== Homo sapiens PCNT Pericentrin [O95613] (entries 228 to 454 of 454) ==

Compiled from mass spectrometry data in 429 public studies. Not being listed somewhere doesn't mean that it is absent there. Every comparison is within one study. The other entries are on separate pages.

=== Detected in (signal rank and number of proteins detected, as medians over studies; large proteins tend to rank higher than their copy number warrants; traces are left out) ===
- HepG2 cells: #4300 of 7700 (6 studies, 3200 to 6600)
- hESC-derived organoids: #4200 of 7200 (1 study)
- U2OS cells: #4300 of 7700 (4 studies, 4200 to 5300)
- A549-hACE2 cells: #4000 of 6700 (1 study)
- pelvis bone marrow: #3700 of 5500 (1 study)
- RKO cells: #4200 of 7100 (2 studies)
- Merkel cell carcinoma xenograft tumor (Homo sapiens with Mus musculus): #5100 of 11000 (1 study)
- cultured cancer cells: #4600 of 8300 (1 study)
- pancreatic islets: #3800 of 5800 (2 studies, 2900 to 4800)
- craniopharyngioma: #3700 of 5300 (1 study)
- SW1990 cells: #4200 of 7000 (1 study)
- iPSC-derived neuronal cells: #4400 of 7600 (1 study)
- A-498 cells: #4400 of 7400 (1 study)
- vertebra bone marrow: #3800 of 5400 (1 study)
- T24 cells: #4500 of 7700 (2 studies, 3800 to 5100)
- BJ-5ta cells: #4100 of 6400 (1 study)
- KG-1 cells: #4000 of 6000 (1 study)
- glioblastoma cells: #4800 of 8700 (2 studies, 3900 to 5700)
- A549-hACE2 cells (Homo sapiens with Severe acute respiratory syndrome coronavirus 2): #4200 of 6700 (1 study)
- KM12L4a cells: #3900 of 5600 (1 study)
- HPAC cells: #4100 of 6100 (1 study)
- liver spheroids: #4000 of 5900 (1 study)
- U1 cells (Homo sapiens with Human immunodeficiency virus 1): #4200 of 6400 (1 study)
- A375R cells: #3900 of 5600 (1 study)
- SD-1 cells: #4000 of 5700 (1 study)
- embryoid bodies: #4400 of 7200 (1 study)
- LP-1 cells: #4700 of 8100 (1 study)
- NCI-H1975 cells: #4700 of 7900 (1 study)
- cancer-associated fibroblasts: #4300 of 6700 (2 studies, 4200 to 4400)
- LPS141 cells: #4800 of 8200 (1 study)
- gastric cancer cell lines: #4600 of 7500 (1 study)
- induced pluripotent stem cells: #4700 of 7900 (6 studies, 3100 to 5400)
- KCNR cells: #4900 of 8700 (1 study)
- H460 cells: #4300 of 6500 (1 study)
- CD8+ CAR-T cells: #4300 of 6400 (1 study)
- A549 cells (Homo sapiens with Simian adenovirus Y25 with Severe acute respiratory syndrome coronavirus 2): #4300 of 6400 (1 study)
- H1299 cells: #4700 of 7300 (3 studies, 1700 to 4900)
- OECM-1 cells: #4500 of 6700 (1 study)
- MV4-11 cells: #4500 of 6700 (3 studies, 3300 to 4500)
- MFM223 and MDA-MB-231 cells: #4600 of 6900 (1 study)
- NCI-H1568 cells: #4600 of 7200 (1 study)
- H441 cells: #4800 of 7700 (2 studies, 4800 to 4900)
- lentoid bodies: #5100 of 8700 (1 study)
- induced neurons: #4800 of 7600 (3 studies, 3400 to 5400)
- A431 cells: #4900 of 8000 (2 studies, 4500 to 5400)
- SK-MEL-147 cells: #5000 of 8000 (1 study)
- WM239A cells: #4800 of 7200 (1 study)
- BLM cells: #5000 of 7700 (1 study)
- OPM-2 cells: #5100 of 8100 (1 study)
- leukemic stem/progenitor cells: #5100 of 7800 (1 study)
- mobilized peripheral blood CD34+ cells: #5300 of 8300 (1 study)
- prostate cancer cells: #5400 of 8400 (2 studies, 4300 to 6500)
- head and neck squamous cell carcinoma tumor: #5700 of 9200 (1 study)
- LS1034 cells: #5400 of 7900 (1 study)
- SK-MEL-2 cells: #5500 of 8000 (1 study)
- lymphoma cell lines: #5900 of 9100 (1 study)
- trophectoderm-like cells: #5800 of 8600 (1 study)
- iPSC-derived cardiomyocytes: #6600 of 11000 (1 study)

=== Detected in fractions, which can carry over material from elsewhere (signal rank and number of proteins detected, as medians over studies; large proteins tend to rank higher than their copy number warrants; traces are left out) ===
- KE-37 cells, centrosomes: #21 of 3000 (1 study)
- HEK293T cells, SDS-insoluble fraction: #20 of 280 (1 study)
- U2OS cells, SDS-insoluble fraction: #45 of 1000 (1 study)
- H1299 cells, nuclear inclusions: #130 of 3300 (1 study)
- fibroblasts, organelles (Homo sapiens with Murine respirovirus): #300 of 6700 (1 study)
- fibroblasts, organelles: #340 of 6700 (1 study)
- H69AR cells, membranes: #210 of 830 (1 study)
- RPE1 cells, DNA-protein cross-links: #380 of 2200 (1 study)
- HEK293T cells, microsomes: #750 of 6400 (1 study)
- fibroblasts, cytosol: #890 of 6100 (1 study)
- fibroblasts, nucleus (Homo sapiens with Murine respirovirus): #930 of 6600 (1 study)
- HEK293T cells, REEP5-positive ER membrane vesicles: #700 of 3700 (1 study)
- fibroblasts, nucleus: #950 of 6600 (1 study)
- fibroblasts, cytosol (Homo sapiens with Murine respirovirus): #930 of 5900 (1 study)
- C-33 A cells, cytoplasm: #590 of 2300 (1 study)
- HEK293 cells, chromatin: #1200 of 4500 (1 study)
- angular gyrus, sarkosyl-insoluble fraction: #1200 of 4000 (1 study)

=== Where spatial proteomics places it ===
- centrosome: HEK293 cells
- ribosome: SGBS adipocytes
- chromatin (UniProt gives cytoplasm and cytoskeleton): THP-1 cells

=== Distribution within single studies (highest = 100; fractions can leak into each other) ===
- BT-20 cells 100, HCC1419 cells 73, HCC1143 cells 70, MDA-MB-157 cells 69, down to HCC38 cells 53
- Kupffer cells 100, hepatocytes 17, liver sinusoidal endothelial cells 11
- HT-29 cells 100, induced pluripotent stem cells 65, RKO cells 49
- HEL92.1.7 cells 100, SET-2 cells 99, UT-7 cells 59, OCI-AML2 cells 35, down to MM1 cells 2
- COR-L24 cells 100, TT cells 52, KYSE-270 cells 45, SU.86.86 cells 24
- Jurkat cells 100, HEK293T cells 94, SK-N-AS cells 58, CAL-33 cells 43
- HEK293T cells 100, RPE1 cells 73, U2OS cells 43, HCT116 cells 43
- MIA PaCa-2 cells 100, AsPC-1 cells 60, HPAC cells 26, SW1990 cells 25, down to Panc 10.05 cells 13

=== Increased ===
- cultured human cells | FBL knockdown vs scrambled control, 48 h | 1.3-fold (n=3)
- cultured human cells | FBL knockdown vs scrambled control, 96 h | 1.3-fold (n=3)
- FACS-sorted erythroid cells from in vitro differentiation of human CD34+ hematopoietic stem and progenitor cells | polychromatophilic stage vs late basophilic stage | 1.6-fold (n=4)
- human GSC456 glioblastoma stem cells | YRDC knockdown vs control knockdown, both in high threonine medium | 1.3-fold (n=4)
- human HCT116 cells with auxin-inducible degron-tagged UPF1 | auxin-induced UPF1 depletion (12 h) vs DMSO | 1.6-fold (n=3)
- human HCT116 cells with auxin-inducible degron-tagged UPF1 | auxin-induced UPF1 depletion (24 h) vs DMSO | 1.7-fold (n=4)
- urea-soluble insoluble fraction of human HEK293 cells transfected with huntingtin exon 1 constructs | Httex1 72Q vs Httex1 16Q | 2.3-fold (n=3)
- urea-soluble insoluble fraction of human HEK293 cells transfected with huntingtin exon 1 constructs | Httex1 72Q-GFP vs GFP alone | 3.1-fold (n=3)
- human HEK293 wild-type cells | hypoxia (1% O2, 1 week) vs normoxia (21% O2) | 1.6-fold (n=3)
- human HEK293T cells | chronic heat stress 39 °C for 1 day vs 37 °C, wild type | 1.6-fold (n=3)
- human HMC3 microglial cells | Torin2 (24 h) vs DMSO | 1.5-fold (n=3)
- H9 human embryonic stem cells differentiating into induced neurons by NGN2 induction | day 1 vs day 0 of neuronal differentiation | 1.7-fold (n=2)
- H9 human embryonic stem cells differentiating into induced neurons by NGN2 induction | day 2 vs day 0 of neuronal differentiation | 1.4-fold (n=2)
- H9 human embryonic stem cells differentiating into induced neurons by NGN2 induction | day 4 vs day 0 of neuronal differentiation | 1.4-fold (n=2)
- H9 human embryonic stem cells differentiating into induced neurons by NGN2 induction | day 6 vs day 0 of neuronal differentiation | 1.8-fold (n=2); this study has 3 more such comparisons
- human iPSC-derived cells carrying doxycycline-inducible NGN2, cultured feeder-free | day 14 of neuronal induction vs undifferentiated iPSCs | 1.5-fold (n=3)
- human induced pluripotent stem cells differentiated into keratinocytes in culture | passage 0 vs day 17 of differentiation | 1.7-fold (n=5)
- human KOLF2.1J iPSCs differentiated into neurons in culture | day 7 of neuronal differentiation vs undifferentiated iPSCs | 1.8-fold (n=5)
- human Ff-I01 iPSCs differentiated into hepatocyte-like cells in 2D culture | day 7 of differentiation vs day 0 iPSCs | 1.5-fold (n=3)
- human Ff-I01 iPSCs differentiated into hepatocyte-like cells in 2D culture | day 17 of differentiation vs day 0 iPSCs | 4.2-fold (n=2)
- membrane proteins from human lung adenocarcinoma cell lines | CL1-5 cell line vs CL1-0 cell line | quantified only in CL1-5 (n=3)
- human MDA-MB-231 breast cancer cells | NEDD4 siRNA knockdown vs control siRNA | 1.4-fold (n=3)
- mitochondria isolated from COX4I1-knockout human MOLM-13 leukemia cells | wild-type COX4I1 cDNA vs empty vector | 1.3-fold (n=3)
- pancreatic cells differentiated in vitro from human embryonic stem cell line HUES8 | day 59 duct-like organoids vs day 13 pancreatic progenitors | 1.5-fold (n=3)
- human PaTu-8902 pancreatic cancer cells | 5 uM brequinar (7 days) vs DMSO | 1.4-fold (n=3)

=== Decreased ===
- human 1BR3-hTERT immortalized fibroblasts | 6 Gy irradiation (48 h) vs untreated, in PBRM1 knockout cells | 1.7-fold (n=2)
- BRAF-inhibitor-resistant human A375R melanoma cells selected with PLX4032 | CR-1-31-B (10 nM, 36 h) vs DMSO | 1.7-fold (n=4)
- human A549-ACE2 cells | DZNep vs vehicle, SARS-CoV-2 infected | quantified only in SARS-CoV-2 vehicle (n=4)
- primary B cells isolated from human peripheral blood and cultured | EBV infection (7 days) vs uninfected | 1.5-fold (n=3)
- primary B cells isolated from human peripheral blood and cultured | EBV infection (14 days) vs uninfected | 1.5-fold (n=3)
- human BT474 breast cancer cells | 20 µM E2 vs untreated | 1.7-fold (n=4)
- human neocortex-derived neuroepithelial stem cell cultures | 120 days of differentiation vs undifferentiated stem cells | 10-fold (n=2)
- patient-derived GNS166 glioma stem cells cultured as adherent neural stem cell cultures | 5 µM FRB44 vs untreated | 2.4-fold (n=4)
- patient-derived GNS166 glioma stem cells cultured as adherent neural stem cell cultures | 5 µM FRB56 vs untreated | 2.3-fold (n=4)
- human HCT-116 colon cancer cells | CB039 (24 h) vs DMSO | 2-fold (n=4)
- human HEK-293 cells with a doxycycline-inducible GFP-TDP-43 wild type transgene | doxycycline induction of GFP-TDP-43 wild type vs uninduced | 1.7-fold (n=4)
- mitochondria isolated from human HEK293 cells | GTPBP8 knockout vs wild type | 2.5-fold (n=3)
- CD34-positive hematopoietic stem cells from mobilized peripheral blood of healthy donors, expanded in vitro | 14 days on 3D PDMS scaffolds vs day 0 | 1.7-fold (n=4)
- human HFFF-TERT telomerase-immortalised foreskin fibroblasts | MVA infection (4 h) vs mock-infected | 1.3-fold (n=2)
- human HFFF-TERT telomerase-immortalised foreskin fibroblasts | MVA infection (8 h) vs mock-infected | 1.5-fold (n=2)
- human HFFF-TERT telomerase-immortalised foreskin fibroblasts | MVA infection (12 h) vs mock-infected | 1.6-fold (n=2)
- human HFFF-TERT telomerase-immortalised foreskin fibroblasts | MVA infection (18 h) vs mock-infected | 2-fold (n=2)
- human HFFF-TERT telomerase-immortalised foreskin fibroblasts | MVA infection with cytosine arabinoside (18 h) vs mock-infected | 1.9-fold (n=2)
- NP-40-insoluble fraction of human IMR90 lung fibroblasts | replicative senescent vs proliferative, both ATP-supplemented | 1.5-fold (n=4)
- proliferative early-passage human IMR90 lung fibroblasts | Inflachromene (5 days) vs untreated | 1.6-fold (n=3)
- proliferative early-passage human IMR90 lung fibroblasts | serum starvation (0.01% FBS, 1 day) vs complete medium | 1.7-fold (n=3)
- human IMR90 lung fibroblasts | replicative senescence vs proliferative cells | 1.5-fold (n=4)
- induced hepatocytes differentiated from human iPSCs in culture vs human induced pluripotent stem cells | induced hepatocytes vs iPSCs, both control | quantified only in iPSC control (n=5)
- human induced pluripotent stem cells 201B7 vs human dermal fibroblasts HDF1388 in culture | iPSC 201B7 vs parental dermal fibroblasts | 1.8-fold (n=3)
- lysosomes isolated by Lyso-IP from human K562 CRISPRi cells (total lysosomal extract) | MYLIP knockdown vs non-targeting control | 1.4-fold (n=3)
- liver tissue from patients with hepatocellular carcinoma | hepatocellular carcinoma tumor vs adjacent non-tumor tissue | 5.1-fold (n=124)
- Mel-167 circulating melanoma tumor cell line with doxycycline-inducible CTTN shRNA | doxycycline-induced CTTN knockdown vs uninduced | 1.7-fold (n=3)
- human MM.1S multiple myeloma cells | E14 (1 µM, 18 h) vs DMSO | 1.5-fold (n=4)
- human ReNcell neural stem cells differentiated into neurons | day 8 vs day 0 of neuronal induction, 2D culture | 1.4-fold (n=2)
- human RPE1 cells arrested in G1 with palbociclib | palbociclib 6 days vs 2 days | 1.3-fold (n=3)
- human RPE1 cells arrested in G1 with palbociclib | palbociclib alone (enlarged) vs palbociclib plus Torin1 for 6 days | 1.3-fold (n=3)
- DNA-cross-linked proteins purified (PxP) from human RPE1 cells | 6 h recovery vs no recovery after 1.75 mM formaldehyde, wild type | 2.5-fold (n=3)
- DNA-cross-linked proteins purified (PxP) from human RPE1 cells | 6 h recovery vs no recovery after 1.75 mM formaldehyde, CSB knockout | 3.2-fold (n=3)
- in vitro differentiated human SGBS adipocytes | 10 µM TBBPA vs DMSO (8 days) | 1.6-fold (n=4)
- human SH-SY5Y neuroblastoma cells | differentiation for 10 days vs undifferentiated, wild type | 2.2-fold (n=3)
- human SU-DHL-6 diffuse large B cell lymphoma cells | DOT1L inhibitor plus EZH2 inhibitor vs DMSO | 3-fold (n=4)
- human SW1222 colorectal cancer cells | hypoxia vs normoxia, both at pH 6.4 | 1.7-fold (n=3)
- human SW1222 colorectal cancer cells | acidic pH 6.4 vs pH 7.4, both in hypoxia | 1.7-fold (n=3)

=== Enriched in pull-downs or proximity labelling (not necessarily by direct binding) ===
- human cells expressing BirA-FLAG fusion proteins, biotin-labelled proteins | EIF4A2-BirA-FLAG BioID vs EGFP-BirA-FLAG BioID | 13-fold (n=2)
- streptavidin pull-downs of BN2-labeled proteins from human cells with doxycycline-inducible APEX2-ILK | APEX2-ILK induced vs not induced | 3.1-fold (n=3)
- PPAT co-immunoprecipitations from human MTHFD1 K56R cells vs IgG co-immunoprecipitations from human MTHFD1 K56R cells | PPAT antibody vs IgG control | quantified only in PPAT IP, NUDT5 WT (n=3)
- streptavidin pull-downs of BioID-labelled proteins from human Flp-In T-REx 293 cells | PIH1D1 BioID vs EGFP BioID, with FBS | 2.3-fold (n=3)
- streptavidin pull-downs of BioID-labelled proteins from human Flp-In T-REx 293 cells | RPAP3 BioID vs EGFP BioID, with FBS | 3.9-fold (n=3)
- streptavidin pull-downs of BioID-labelled proteins from human Flp-In T-REx 293 cells | RPAP3 BioID vs EGFP BioID, starvation | 3.5-fold (n=3)
- streptavidin pull-downs of BioID-labelled proteins from human Flp-In T-REx 293 cells | UXT BioID vs EGFP BioID, with FBS | 4.5-fold (n=3)
- streptavidin pull-downs of BioID-labelled proteins from human Flp-In T-REx 293 cells | UXT BioID vs EGFP BioID, starvation | 2.6-fold (n=3)
- streptavidin pull-downs of biotinylated proteins from human Flp-In T-REx 293 cells expressing FLAG-TurboID constructs | FLAG-TurboID-UPF1 vs FLAG-TurboID alone, in SMG7 knockout cells | quantified only in UPF1 SMG7 KO (n=3)
- streptavidin pull-downs of biotinylated proteins from human HEK293 Flp-In T-REx cells expressing FLAG-TurboID constructs | RNPS1 RRM-TurboID vs NLS-TurboID control | quantified only in RNPS1 RRM (n=4)
- APEX2 proximity-labelling streptavidin pull-downs from human HEK293 Flp-In T-REx cells | APEX2-ULK1 vs APEX2 alone, both with non-targeting siRNA | 3.3-fold (n=3)
- endogenous immunoprecipitations from human HEK293T cells | SETD1A IP vs IgG control IP | quantified only in SETD1A IP (n=3)
- anti-GFP co-IPs from human HEK293T cells expressing eGFP-tagged proteins | P525L eGFP-FUS co-IP vs FLAG-eGFP control co-IP | 4.5-fold (n=3)
- streptavidin pull-downs from human HEK293T cells transiently expressing BirA* fusion proteins | BirA*-LSD1 pull-down vs BirA*-NLS | quantified only in LSD1 bait (n=3)
- streptavidin pull-downs from human HEK293T cells transiently expressing BirA* fusion proteins | BirA*-PHF21A pull-down vs BirA*-NLS | quantified only in PHF21A bait (n=3)
- human 293T cells | organic solvent extraction followed by Ti4+-IMAC capture vs total cell lysate | 41-fold (n=3)
- human 293T cells | organic solvent extraction of cross-linked nucleic acid-protein complexes vs total cell lysate | 4.7-fold (n=3)
- streptavidin pull-downs of biotinylated proteins from human HEK293T cells | APEX2-HspB2 with equimolar HspB3 vs APEX2-NLS control | 20-fold (n=2)
- streptavidin pull-downs from methanol-fixed human HEK293T cells expressing profilin 1 variants, labelled in trans with antibody-APEX2 | SunTag-tagged PFN1 C71G vs untagged PFN1 C71G | 2.9-fold (n=3)
- anti-HA pull-downs from human HepG2-NTCP cells transfected with empty vector or HA-tagged hepatitis B virus core protein | HBc-HA pull-down vs empty vector control pull-down | quantified only in HBc-HA (n=3)
- centrosome-bait immunoprecipitates from iPSC-derived human neural stem cells (day 15) | CDK5RAP2 pull-down vs no-antibody control, DMSO-treated | quantified only in CDK5RAP2 DMSO (n=4)
- centrosome-bait immunoprecipitates from iPSC-derived human neural stem cells (day 15) | CDK5RAP2 pull-down vs no-antibody control, both nocodazole-treated | quantified only in CDK5RAP2 nocodazole (n=4)
- centrosome-bait immunoprecipitates from iPSC-derived human neurons (day 40) | CDK5RAP2 pull-down vs no-antibody control | quantified only in CDK5RAP2 (n=4)
- anti-EVI1 immunoprecipitates from nuclear lysates of human MUTZ3 cells vs IgG control immunoprecipitates from nuclear lysates of human MUTZ3 cells | EVI1 IP vs IgG IP, in 4x PLASS control cells | quantified only in EVI1 IP PLASS (n=3)
- StcE E447D mucin pull-downs from human OVCAR-3 ovarian cancer cell lysate vs human OVCAR-3 ovarian cancer cell lysate | StcE E447D pull-down vs unenriched lysate | 11-fold (n=3)
- streptavidin pull-downs of APEX-biotinylated proteins from tetracycline-induced human U2OS cells under sodium arsenate stress | G3BP1-APEX vs NES-APEX pull-down, both with DMSO and arsenate stress | 6.8-fold (n=3)
- streptavidin pull-downs of APEX-biotinylated proteins from tetracycline-induced human U2OS cells under sodium arsenate stress | G3BP1-APEX vs NES-APEX pull-down, both with QUMA-1 and arsenate stress | 7.4-fold (n=4)

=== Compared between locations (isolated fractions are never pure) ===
- cortical brain tissue of healthy adult humans | isolated cerebral vessels vs bulk cortical tissue | quantified only in Bulk tissue (n=4)
- Homo sapiens | foreskin fibroblasts vs HS980 embryonic stem cells | 1.4-fold higher (n=3)
- Homo sapiens foreskin fibroblasts | nuclear vs cytoplasmic fraction, mock-infected | quantified only in Nucleus mock (n=3)
- Homo sapiens | immortalized HCMEC/D3 cells vs primary HBMVEC | 2.1-fold higher (n=3)
- Homo sapiens | HCT116 vs HCT15 cells, both with BSA vehicle | 1.7-fold lower (n=6)
- Homo sapiens | HT-29 cells vs iPSCs | 1.5-fold higher (n=3)
- Homo sapiens | RKO cells vs iPSCs | 1.3-fold lower (n=3)

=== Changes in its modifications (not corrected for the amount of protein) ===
- S1241 phosphorylation (O95613): human HaCaT cells | 10% serum (10 min) vs untreated | 4.5-fold higher (n=4)
- S1653 phosphorylation (O95613): human BL-2 Burkitt lymphoma cells | 30 min anti-IgM stimulation vs unstimulated, both with DMSO solvent | 1.3-fold higher (n=2)
- S1653 phosphorylation (O95613): human cardiac myocytes (HCM) in culture | 10% serum (10 min) vs untreated | 2.5-fold lower (n=4)
- S1653 phosphorylation (O95613): human HaCaT cells | 10% serum (10 min) vs untreated | 2-fold higher (n=4)
- S1653 phosphorylation (O95613): human hepatocellular carcinoma cells, phosphopeptide-enriched | glucagon vs vehicle | 11-fold higher (n=4)
- S1653 phosphorylation (O95613): human MIA PaCa-2 cells | 10% serum (10 min) vs untreated | 2.1-fold higher (n=4)
- S1653 phosphorylation (O95613): human OVCAR5 ovarian cancer cells | cisplatin for 24 h vs untreated, V5 control cells | quantified only in V5 untreated (n=4)
- S1653 phosphorylation (O95613): human retinal pigment epithelial cells | USP7 inhibitor (2 h) vs untreated | 1.7-fold higher (n=3)
- S1653 phosphorylation (O95613): human retinal pigment epithelial cells | USP7 inhibitor (4 h) vs untreated | 2.3-fold higher (n=2)
- S1653 phosphorylation (O95613): human retinal pigment epithelial cells | okadaic acid vs untreated | 2-fold higher (n=3)
- S1653 phosphorylation (O95613): human SU-DHL-4 cells | additional 10% serum (10 min) vs untreated | 1.9-fold higher (n=4)
- S2177 phosphorylation (O95613): human NCI-H358 lung cancer cells | MRTX1257 (24 h) vs DMSO | 1.5-fold lower (n=4)
- S2177 phosphorylation (O95613): human RPE-1 retinal pigment epithelial cells | DYRK1A(WT)-SFB overexpression vs parental | 1.7-fold lower (n=4)
- S2177 phosphorylation (O95613): human RPE-1 retinal pigment epithelial cells | kinase-dead DYRK1A(K188R)-SFB vs wild-type DYRK1A-SFB overexpression | 1.9-fold higher (n=4)
- S2177 phosphorylation (O95613): human skin-derived mast cells cultured from skin | SCF (30 min) vs untreated | quantified only in SCF 30 min (n=3)
- S2177 phosphorylation (O95613): human skin-derived mast cells cultured from foreskin tissue | SCF (30 min) vs untreated | quantified only in SCF 30 min (n=3)
- S2192 phosphorylation (O95613): human cardiac myocytes (HCM) in culture | 10% serum (10 min) vs untreated | 2.4-fold higher (n=4)
- S2226 phosphorylation (O95613): human PANC-1 pancreatic carcinoma cells | vvDD-IL2 vaccinia virus infection vs mock | 2-fold higher (n=4)
- S2327 phosphorylation (O95613): human MIA PaCa-2 cells | 10% serum (10 min) vs untreated | 16-fold lower (n=4)
- S2355 phosphorylation (O95613): human cardiac myocytes (HCM) in culture | 10% serum (10 min) vs untreated | 27-fold higher (n=4)
- S2355 phosphorylation (O95613): human SW-480 colorectal adenocarcinoma cells | LB-100 (4 µM, 12 h) vs untreated | 1.5-fold lower (n=4)
- S2477 phosphorylation (O95613): human retinal pigment epithelial cells | USP7 inhibitor (4 h) vs untreated | 1.5-fold lower (n=2)
- S2477 phosphorylation (O95613): human retinal pigment epithelial cells | okadaic acid vs untreated | 1.4-fold higher (n=3)
- S2477 phosphorylation (O95613): human SW-480 colorectal adenocarcinoma cells | LB-100 (4 µM, 12 h) vs untreated | 2-fold higher (n=4)
- S3257 phosphorylation (O95613): human pancreatic ductal adenocarcinoma cells | copanlisib plus subasumstat (24 h) vs vehicle control (24 h) | 1.7-fold lower (n=3)
- S3284 phosphorylation (O95613): human DLD-1 cells | 10% serum (10 min) vs untreated | 1.9-fold lower (n=4)
- S44 phosphorylation (O95613): human BL-2 Burkitt lymphoma cells | 30 min anti-IgM stimulation vs unstimulated, both with DMSO solvent | 1.6-fold higher (n=2)
- S44 phosphorylation (O95613): human BT-474 cells | 10% serum (10 min) vs untreated | 2.4-fold higher (n=4)
- S44 phosphorylation (O95613): human cardiac myocytes (HCM) in culture | 10% serum (10 min) vs untreated | 1.7-fold higher (n=4)
- S44 phosphorylation (O95613): human DLD-1 cells | 10% serum (10 min) vs untreated | 9.9-fold higher (n=4)
- S44 phosphorylation (O95613): human HaCaT cells | 10% serum (10 min) vs untreated | 3.6-fold higher (n=4)
- S44 phosphorylation (O95613): human ML-1 cells | 10% serum (10 min) vs untreated | 2.8-fold higher (n=4)
- S44 phosphorylation (O95613): human OVCAR5 ovarian cancer cells | cisplatin for 24 h vs untreated, V5 control cells | 1.9-fold lower (n=4)
- S44 phosphorylation (O95613): human OVCAR5 ovarian cancer cells | cisplatin for 24 h vs untreated, V5-CT45 cells | 2.2-fold lower (n=4)
- S44 phosphorylation (O95613): human SU-DHL-4 cells | additional 10% serum (10 min) vs untreated | 1.7-fold lower (n=4)
- S49 phosphorylation (O95613): human BL-2 Burkitt lymphoma cells | 30 min anti-IgM stimulation vs unstimulated, both with DMSO solvent | 1.4-fold higher (n=2)
- S556 phosphorylation (O95613): human retinal pigment epithelial cells | okadaic acid vs untreated | 2.7-fold higher (n=3)
- S610 phosphorylation (O95613): human cardiac myocytes (HCM) in culture | 10% serum (10 min) vs untreated | 2.2-fold higher (n=4)
- S610 phosphorylation (O95613): human DLD-1 cells | 10% serum (10 min) vs untreated | 2.1-fold higher (n=4)
- S682 phosphorylation (O95613): human BL-2 Burkitt lymphoma cells | 30 min anti-IgM stimulation vs unstimulated, both with DMSO solvent | 1.8-fold lower (n=2)
- T2324 phosphorylation (O95613): human OVCAR-8 ovarian cancer cells | brigatinib (2.5 µM, 24 h) vs untreated | 1.5-fold higher (n=3)
- T2362 phosphorylation (O95613): human cardiac organoids derived from pluripotent stem cells in culture | mavacamten vs DMSO control | 2.3-fold lower (n=4)
- T2367 phosphorylation (O95613): human DLD-1 cells | 10% serum (10 min) vs untreated | 4.2-fold higher (n=4)
- T3282 phosphorylation (O95613): human DLD-1 cells | 10% serum (10 min) vs untreated | 1.9-fold lower (n=4)